Homo sapiens MAP7D1 (MAP7 domain-containing protein 1) (entries 1 to 253 of 1013)

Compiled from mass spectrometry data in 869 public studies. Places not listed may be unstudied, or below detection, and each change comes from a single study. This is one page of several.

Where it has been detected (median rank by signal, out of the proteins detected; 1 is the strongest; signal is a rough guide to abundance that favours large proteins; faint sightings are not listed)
  pancreatic stroma [#130 of 2000 (1 study)]
  foreskin fibroblasts [#390 of 7200 (1 study)]
  embryoid bodies [#470 of 7200 (1 study)]
  femoral artery [#410 of 3600 (1 study)]
  SK-MEL-28 cells [#860 of 11000 (1 study)]
  luminal progenitor cells [#660 of 5800 (1 study)]
  aortic smooth muscle cells [#640 of 5300 (1 study)]
  iPSC-derived astrocytes [#770 of 6900 (3 studies, 500 to 1500)]
  kidney tubular epithelial cells [#910 of 9200 (1 study)]
  bone marrow mesenchymal stem cells [#820 of 7100 (1 study)]
  cultured breast cell line [#830 of 6900 (1 study)]
  MD55A3 cells [#900 of 7700 (1 study)]
  prefrontal cortex [#990 of 8500 (1 study)]
  iPSC-derived neural cells [#980 of 8300 (1 study)]
  iPSC-derived astrocytes (Homo sapiens with JC polyomavirus) [#980 of 7600 (1 study)]
  osteosarcoma cells [#990 of 7100 (1 study)]
  iPSC-derived neuronal cells [#1000 of 7600 (1 study)]
  HFFF2 cells [#970 of 6700 (1 study)]
  osteoblasts [#1000 of 7100 (1 study)]
  myoblasts (Homo sapiens with Zika virus) [#700 of 3300 (1 study)]
  myoblasts [#710 of 3400 (1 study)]
  urothelial cells (Homo sapiens with BK polyomavirus) [#1100 of 7500 (1 study)]
  entorhinal cortex [#880 of 4800 (1 study)]
  bronchial epithelial cells (Homo sapiens with Severe acute respiratory syndrome coronavirus 2) [#940 of 5400 (1 study)]
  bone marrow-derived mesenchymal stromal cells [#330 of 650 (1 study)]
  HFFF-TERT fibroblasts (Homo sapiens with Vaccinia virus) [#1100 of 6900 (2 studies, 690 to 1400)]
  urothelial cells [#1100 of 7500 (1 study)]
  HFFF-TERT fibroblasts [#1100 of 6900 (2 studies, 720 to 1500)]
  iPSC-derived retinal pigment epithelium [#1100 of 7600 (1 study)]
  1BR3-hTERT cells [#1200 of 7400 (1 study)]
  MRC-5 cells (Homo sapiens with Simian adenovirus Y25 with Severe acute respiratory syndrome coronavirus 2) [#1100 of 5900 (1 study)]
  bronchial epithelial cells (Homo sapiens with Severe acute respiratory syndrome-related coronavirus) [#1000 of 5400 (1 study)]
  double-positive cells [#1100 of 5800 (1 study)]
  iPSC-derived cortical neurons [#1100 of 5500 (2 studies, 980 to 1100)]
  cholangiocytes [#1300 of 7500 (1 study)]
  fibroblasts (Homo sapiens with Murine respirovirus) [#1200 of 7300 (1 study)]
  MRC-5 cells [#1000 of 4700 (2 studies, 890 to 1100)]
  neurons [#1100 of 5800 (1 study)]
  giant cell tumor of bone cells [#1300 of 7000 (1 study)]
  HUVEC-CS cells [#1200 of 5900 (1 study)]
  TIG-3 cells [#1300 of 6700 (1 study)]
  bone marrow mesenchymal stromal cells [#1200 of 5800 (1 study)]
  SW1990 cells [#1300 of 7000 (1 study)]
  cerebral organoids [#1300 of 6800 (5 studies, 860 to 3500)]
  spleen [#930 of 3200 (1 study)]
  SK-OV-3 cells [#1000 of 3900 (5 studies, 520 to 2500)]
  dorsolateral prefrontal cortex [#870 of 2800 (1 study)]
  LX-2 cells [#1400 of 7300 (2 studies, 1200 to 1600)]
  glioblastoma cells [#1400 of 6800 (4 studies, 1000 to 2600)]
  bronchial epithelial cells [#1000 of 3700 (3 studies, 860 to 2500)]
  SET-2 cells [#1300 of 5900 (1 study)]
  BJ-5ta cells [#1300 of 6400 (1 study)]
  hTERT RPE-1 cells [#1400 of 7100 (3 studies, 1200 to 1800)]
  H1299 cells [#1500 of 7300 (3 studies, 570 to 2100)]
  HFFF-TERT fibroblasts (Homo sapiens with human cytomegalovirus) [#1500 of 7300 (1 study)]
  iPSC-derived endothelial cells [#1400 of 6700 (1 study)]
  D283 Med cells [#1700 of 9600 (1 study)]
  MFM223 and MDA-MB-231 cells [#1400 of 6900 (1 study)]
  right atrium [#1200 of 5200 (2 studies, 880 to 1600)]
  hCMEC/D3 cells [#1300 of 5500 (2 studies, 500 to 2100)]
  1321N1 cells [#1800 of 11000 (1 study)]
  T2 cells [#1200 of 4700 (1 study)]
  HFFF2 cells (Homo sapiens with Human betaherpesvirus 5) [#1400 of 6800 (1 study)]
  neural progenitor cells [#1400 of 6500 (4 studies, 1200 to 2900)]
  renal proximal tubular epithelial cells (Homo sapiens with BK polyomavirus) [#1500 of 7500 (1 study)]
  AC16 cells [#1400 of 6500 (2 studies, 1200 to 1700)]
  renal proximal tubular epithelial cells [#1500 of 7500 (1 study)]
  K029A cells [#1500 of 6600 (1 study)]
  SCC61 cells [#1000 of 3300 (1 study)]
  valve interstitial cells [#1600 of 7600 (1 study)]
  pericytes (Homo sapiens with Severe acute respiratory syndrome coronavirus 2) [#1500 of 6500 (1 study)]
  oral squamous cell carcinoma tissue [#760 of 1700 (1 study)]
  hepatic stellate cells [#1500 of 6400 (1 study)]
  HMC3 cells [#1700 of 8100 (2 studies, 1200 to 2100)]
  LM2 cells [#1600 of 7400 (1 study)]
  HEK293T cells (Homo sapiens with Severe acute respiratory syndrome coronavirus 2) [#1400 of 5200 (1 study)]
  OKF6/TERT1 cells [#1200 of 4100 (1 study)]
  mesenchymal stem cells [#1300 of 4800 (4 studies, 510 to 2000)]
  synovial fibroblasts [#1200 of 4100 (2 studies, 830 to 1600)]
  AC16 cells (Homo sapiens with Severe acute respiratory syndrome coronavirus 2) [#1200 of 4400 (1 study)]
  cardiac organoids [#1400 of 5200 (2 studies, 530 to 2200)]
  JSQ-3 cells [#1100 of 3300 (1 study)]
  pericytes (Homo sapiens with Human immunodeficiency virus 1 with Severe acute respiratory syndrome coronavirus 2) [#1500 of 6500 (1 study)]
  dorsal subventricular zone [#530 of 770 (1 study)]
  premotor cortex [#1200 of 3700 (1 study)]
  prostate cancer cells [#1900 of 9600 (1 study)]
  tumor [#1500 of 6200 (1 study)]
  cortical organoids [#1300 of 4900 (3 studies, 760 to 1400)]
  Flp-In T-REx 293 cells [#1800 of 8300 (1 study)]
  substantia nigra [#1400 of 5000 (2 studies, 1300 to 1500)]
  EGI-1 cells [#1500 of 5800 (1 study)]
  MEL202 R625G-DEG cells [#1700 of 7900 (1 study)]
  pleura [#1500 of 5500 (1 study)]
  embryonic stem cells [#1900 of 9000 (3 studies, 1500 to 3600)]
  CD4+ T cells [#1700 of 7700 (3 studies, 1500 to 3500)]
  RPE1 cells [#1200 of 3800 (4 studies, 1000 to 1800)]
  BT-549 cells [#1700 of 7000 (3 studies, 1200 to 2400)]
  SKOV3-IP1 cells [#1600 of 6300 (1 study)]
  midbrain organoids [#1400 of 4400 (2 studies, 1200 to 1600)]
  HFFF-TERT fibroblasts (Homo sapiens with Human betaherpesvirus 5) [#1700 of 7000 (2 studies, 1300 to 2100)]
  skin fibroblasts [#1300 of 4100 (7 studies, 800 to 2700)]
  olfactory neuroepithelial cells [#1100 of 2900 (1 study)]
  trophectoderm stem cells [#1100 of 3000 (1 study)]
  heart [#1400 of 4200 (3 studies, 1200 to 1600)]
  Mono-Mac-6 cells [#1600 of 6000 (1 study)]
  RCC4 cells [#1700 of 6300 (1 study)]
  BLM cells [#1800 of 7700 (1 study)]
  pancreatic cancer cell lines [#1200 of 3500 (1 study)]
  hippocampal graft (Homo sapiens with Mus musculus) [#1800 of 7600 (1 study)]
  glioma stem cells [#1800 of 7000 (3 studies, 1800 to 2300)]
  epidermal keratinocytes [#760 of 1300 (1 study)]
  SCC13 cells [#1400 of 4400 (1 study)]
  neural stem cells [#2000 of 8400 (2 studies, 1900 to 2000)]
  olfactory bulb [#1200 of 3300 (1 study)]
  MM6 cells [#1700 of 5900 (1 study)]
  glioblastoma stem cells [#1300 of 3400 (1 study)]
  podocytes [#1100 of 2700 (2 studies, 950 to 1300)]
  SNU-C5 cells (Homo sapiens with Escherichia coli) [#2100 of 9100 (1 study)]
  liver sinusoidal endothelial cells [#1800 of 6800 (1 study)]
  heart left ventricle [#1600 of 5500 (3 studies, 1300 to 1700)]
  A-498 cells [#1600 of 5300 (2 studies, 1000 to 2200)]
  CD34+ hematopoietic stem/progenitor cells [#1800 of 7000 (1 study)]
  retinal pigment epithelium [#1900 of 7100 (1 study)]
  T-ALL cells [#1900 of 7500 (1 study)]
  Caki-1 cells [#780 of 1200 (1 study)]
  hippocampus [#1400 of 4200 (3 studies, 850 to 3700)]
  iPSC-derived dopaminergic neurons [#2100 of 8800 (1 study)]
  KBM-7 cells [#1900 of 7500 (1 study)]
  DKFZ-BT40 cells [#1700 of 5600 (1 study)]
  HLE-B3 cells [#1500 of 4600 (1 study)]
  JHOC-5 cells [#1900 of 6900 (2 studies, 1800 to 1900)]
  fibroblasts (Homo sapiens with human cytomegalovirus) [#1800 of 6600 (1 study)]
  iPSC-derived cardioids [#1500 of 4600 (1 study)]
  proximal tubular epithelial cells [#1800 of 6400 (1 study)]
  Ewing sarcoma cells [#2000 of 7300 (1 study)]
  WPMY-1 cells [#1300 of 3100 (1 study)]
  NT2 cells [#1800 of 6100 (2 studies, 1500 to 2100)]
  SNU-C5 cells [#2100 of 8000 (1 study)]
  organotypic epidermis [#1900 of 6700 (1 study)]
  lung microvascular endothelial cells [#1600 of 4600 (1 study)]
  high-grade glioma [#1100 of 2300 (1 study)]
  HUVEC [#1900 of 6500 (5 studies, 1700 to 2700)]
  pericytes [#1900 of 6500 (1 study)]
  HBEC3-KT cells [#1600 of 4600 (1 study)]
  RD cells [#2100 of 7700 (2 studies)]
  U-87 MG cells [#2000 of 7400 (3 studies, 2000 to 2600)]
  N/TERT keratinocytes [#1600 of 4700 (1 study)]
  cerebral cortex [#1800 of 5500 (5 studies, 1400 to 2900)]
  blood outgrowth endothelial cells [#2200 of 8300 (1 study)]
  coronary artery endothelial cells [#1700 of 4800 (2 studies, 1600 to 1700)]
  low-grade serous ovarian carcinoma cell lines [#1800 of 5500 (1 study)]
  SK-MEL-239 cells [#1600 of 4700 (1 study)]
  PL-21 cells [#1800 of 5700 (1 study)]
  iPSC-derived midbrain progenitor cells [#2000 of 6700 (1 study)]
  LNCaP cells [#2000 of 6700 (3 studies, 610 to 2400)]
  GAMG cells [#2000 of 7000 (2 studies, 1900 to 2200)]
  brain organoids (Homo sapiens with Oropouche virus) [#1800 of 5200 (1 study)]
  BJ fibroblasts [#1200 of 2500 (1 study)]
  umbilical vein endothelial cells [#1800 of 5600 (4 studies, 960 to 2200)]
  NB4 cells [#1900 of 6000 (1 study)]
  HaCaT cells (Homo sapiens with Human alphaherpesvirus 1) [#1900 of 5800 (1 study)]
  dentate gyrus [#1700 of 4900 (1 study)]
  frontal cortex [#1800 of 5100 (2 studies, 1700 to 1800)]
  ovarian clear cell carcinoma cells [#1900 of 6100 (1 study)]
  meibomian gland carcinoma cells [#1500 of 3800 (1 study)]
  GSC456 glioblastoma stem cells [#2100 of 7000 (1 study)]
  OCI cells [#1300 of 2900 (1 study)]
  MNT-1 cells [#1900 of 5800 (2 studies, 1800 to 2000)]
  skeletal muscle fibers [#1200 of 2400 (1 study)]
  iPSC-derived neurons [#2100 of 6900 (5 studies, 1100 to 2400)]
  left atrium [#1800 of 5300 (1 study)]
  RPTEC/TERT1 cells [#1500 of 3300 (2 studies, 1100 to 1800)]
  pluripotent stem cell-derived neurons [#1600 of 4100 (1 study)]
  MDA-MB-468 cells [#2100 of 6700 (3 studies, 2000 to 3200)]
  cancer cell lines [#2100 of 6900 (2 studies, 1400 to 2800)]
  H226 cells [#1400 of 3100 (1 study)]
  T24 cells [#2200 of 7700 (2 studies)]
  limbal epithelial stem cells [#1600 of 4100 (1 study)]
  cortical neurons [#1200 of 2200 (1 study)]
  U2OS cells [#1900 of 5400 (17 studies, middle half 1700 to 2600)]
  MOLT-4 cells [#1900 of 5600 (2 studies, 1200 to 2700)]
  SNU-423 cells [#2100 of 6600 (1 study)]
  left ventricle [#1800 of 5000 (5 studies, 1400 to 2400)]
  DAOY cells [#2000 of 5900 (2 studies, 1800 to 2100)]
  VL-17A cells [#2000 of 6100 (1 study)]
  EA.hy926 cells [#2300 of 7900 (2 studies, 2200 to 2500)]
  liver endothelial cells [#2400 of 8400 (1 study)]
  lung endothelial cells [#2400 of 8500 (1 study)]
  choroid plexus organoids [#2100 of 6300 (1 study)]
  brainstem organoids [#1400 of 3000 (1 study)]
  astrocytes [#1800 of 4800 (2 studies, 1600 to 2000)]
  RKO cells [#2100 of 6100 (6 studies, 1500 to 3100)]
  MDA-MB-231 cells [#1900 of 5300 (26 studies, middle half 1400 to 2500)]
  oral squamous cell carcinoma [#1800 of 4600 (1 study)]
  SKM-1 cells [#2100 of 6000 (1 study)]
  DKFZ-BT66 cells [#2000 of 5700 (1 study)]
  HPDE cells [#1300 of 2500 (1 study)]
  ARPE-19 cells [#2200 of 6600 (2 studies, 1600 to 2700)]
  CD8+ CAR-T cells [#2100 of 6400 (1 study)]
  telencephalic organoids [#2100 of 5900 (1 study)]
  LPS141 cells [#2200 of 6600 (1 study)]
  hESC-derived organoids [#2300 of 7200 (1 study)]
  medulloblastoma tumor [#2400 of 8300 (1 study)]
  UT-7 cells [#2100 of 5900 (1 study)]
  pancreatic cancer cells [#2100 of 6300 (3 studies, 1300 to 2700)]
  NCI-H23 cells [#2100 of 6100 (2 studies, 1900 to 2300)]
  monocytes [#1600 of 3400 (2 studies, 1500 to 1600)]
  kidney endothelial cells [#2500 of 8500 (1 study)]
  A1847 cells [#1800 of 4400 (1 study)]
  induced neurons [#2200 of 6700 (4 studies, 1200 to 2700)]
  brain endothelial cells [#2500 of 8500 (1 study)]
  lentoid bodies [#2500 of 8700 (1 study)]
  dermal lymphatic endothelial cells [#1900 of 4600 (1 study)]
  epidermis of skin equivalent [#1700 of 3700 (1 study)]
  neuroepithelial stem cells [#1600 of 3200 (1 study)]
  MEG-01 cells [#2300 of 7300 (2 studies, 860 to 3800)]
  EOL-1 cells [#2100 of 5900 (1 study)]
  HT-1080 cells [#1900 of 5000 (5 studies, 1200 to 3000)]
  SNU-387 cells [#2200 of 6300 (2 studies, 1900 to 2500)]
  ME-1 cells [#2100 of 5800 (1 study)]
  HaCaT cells [#2300 of 7100 (4 studies, 1700 to 2600)]
  dental pulp stem cells [#1800 of 4400 (1 study)]
  NCI-H660 cells [#2700 of 9500 (1 study)]
  subcutaneous adipose tissue [#1900 of 4800 (2 studies, 1100 to 2700)]
  OCI-AML3 cells [#2000 of 5100 (2 studies, 1900 to 2100)]
  ML-2 cells [#2100 of 5800 (1 study)]
  cardiac endothelial cells [#2600 of 8400 (1 study)]
  aortic endothelial cells [#2200 of 6100 (2 studies, 2000 to 2400)]
  KCNR cells [#2600 of 8700 (1 study)]
  keratinocytes [#1800 of 4200 (5 studies, 920 to 2500)]
  SK-MEL-147 cells [#2500 of 8000 (1 study)]
  CHME3 cells [#1700 of 3800 (1 study)]
  brain [#1900 of 4500 (4 studies, 640 to 2200)]
  cardiac fibroblasts [#1600 of 3200 (2 studies, 1200 to 1900)]
  OCI-AML2 cells [#2200 of 6100 (1 study)]
  head and neck squamous cell carcinoma tumor [#2700 of 9200 (1 study)]
  TEX cells [#2300 of 6800 (1 study)]
  BT-20 cells [#2500 of 8100 (1 study)]
  astrocytes (Homo sapiens with Severe acute respiratory syndrome coronavirus 2) [#2100 of 5600 (1 study)]
  SQ20B cells [#1600 of 3200 (1 study)]
  synovial membrane [#2400 of 7000 (1 study)]
  Tig120 fibroblasts [#1700 of 3500 (1 study)]
  mammary epithelial and breast cancer cell lines [#1900 of 4300 (1 study)]
  temporal lobe [#1800 of 3800 (1 study)]
  SH-SY5Y cells [#2500 of 7500 (11 studies, middle half 2200 to 3100)]
  KGN cells [#1800 of 4100 (3 studies, 960 to 2000)]
  RC-K8 cells [#2500 of 7800 (1 study)]
  monocyte-derived macrophages [#2200 of 5700 (6 studies, 1600 to 4000)]
  A549 cells (Homo sapiens with Simian adenovirus Y25 with Severe acute respiratory syndrome coronavirus 2) [#2300 of 6400 (1 study)]
  SIG-M5 cells [#2200 of 5800 (1 study)]
  HFF-1 cells [#2000 of 4700 (4 studies, 1800 to 2700)]
  dermal microvascular endothelial cells [#2400 of 6700 (2 studies, 1600 to 3100)]
  HGEK-16 gingival keratinocytes (Homo sapiens with Aggregatibacter aphrophilus with Aggregatibacter actinomycetemcomitans) [#1700 of 3300 (1 study)]